## GDI1, Rab GDP-dissociation inhibitor, Saccharomyces cerevisiae

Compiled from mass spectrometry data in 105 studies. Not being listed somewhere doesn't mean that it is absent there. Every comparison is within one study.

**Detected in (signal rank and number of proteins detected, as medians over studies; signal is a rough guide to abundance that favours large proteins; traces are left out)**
- meiotic cells — #410 of 2600 (1 study)
- cultured cells — #490 of 2800 (92 studies, middle half 390 to 580)
- colonies — #580 of 2500 (1 study)

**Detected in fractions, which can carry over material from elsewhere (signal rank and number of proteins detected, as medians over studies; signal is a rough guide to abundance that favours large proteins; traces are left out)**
- cultured cells, vacuoles — #140 of 1600 (4 studies, 100 to 310)
- cultured cells, soluble fraction — #510 of 2700 (3 studies, 240 to 650)
- cultured cells, 12,000 g pellet — #660 of 3600 (1 study)
- cultured cells, mitochondria — #590 of 2800 (3 studies, 370 to 830)
- cultured cells, 24,000 g pellet — #660 of 3400 (1 study)
- cultured cells, cytosol — #640 of 2600 (1 study)
- cultured cells, chromatin — #870 of 4600 (1 study)
- cultured cells, insoluble fraction — #790 of 3300 (1 study)
- cultured cells, nucleus — #810 of 3400 (2 studies, 770 to 860)
- cultured cells, 6,000 g pellet — #940 of 4000 (1 study)
- cultured cells, crude membranes — #1000 of 3500 (1 study)

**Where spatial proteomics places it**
- cytosol — yeast cells

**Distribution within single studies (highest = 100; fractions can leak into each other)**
- fractions of cultured cells: whole 100, crude membranes 74, carbonate-washed membranes 55, ER membranes, Rtn1 immunoisolation 48
- fractions of cultured cells: 12,000 g pellet 100, cytosol 90, 24,000 g pellet 81, 6,000 g pellet 80, down to 78,000 g pellet 49

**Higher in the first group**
- wild-type Saccharomyces cerevisiae cells grown in SCD medium | tunicamycin (4 h) vs untreated | 2-fold (n=4)
- Saccharomyces cerevisiae chemostat cultures at dilution rate 0.2 per hour | nitrogen limitation (C/N 50) vs carbon limitation | 1.6-fold (n=2)
- Saccharomyces cerevisiae chemostat cultures at dilution rate 0.2 per hour | nitrogen limitation (C/N 115) vs carbon limitation | 1.9-fold (n=2)
- Saccharomyces cerevisiae bioethanol strain Ethanol Red grown in anaerobic glucose-limited chemostats | 12 °C vs 30 °C | 2.2-fold (n=3)
- Saccharomyces cerevisiae cells | 37 °C for 60 min vs 25 °C, Hsf1-depleted Msn2/4-deleted cells | 3.1-fold (n=3)
- Saccharomyces cerevisiae cells | Hsf1 depletion with Msn2/Msn4 deletion vs wild type, at 37 °C for 60 min | 4.1-fold (n=3)
- whole-cell homogenate of Saccharomyces cerevisiae (strain SSY122) cells grown in SCD medium | 8 mM DTT (2 h) vs untreated | 1.7-fold (n=3)
- whole-cell homogenate of Saccharomyces cerevisiae (strain SSY122) cells grown in SCD medium | 2 ug/ml tunicamycin (3 h) vs untreated | 1.8-fold (n=3)

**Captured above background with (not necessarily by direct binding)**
- anti-HA pull-downs from Saccharomyces cerevisiae cell lysates | HA-PUB1 mutant N pull-down vs background control pull-down | 2.4-fold (n=5)